Danio rerio fcho2 F-BAR domain only protein 2

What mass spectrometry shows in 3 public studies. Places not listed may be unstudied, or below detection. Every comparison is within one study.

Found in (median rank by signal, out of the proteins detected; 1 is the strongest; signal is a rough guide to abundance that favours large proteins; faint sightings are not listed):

* PAC2 cells	rank 1600 of 6400 (1 study)
* ventricle	rank 3400 of 5000 (1 study)
* larval trunk	rank 3900 of 5700 (1 study)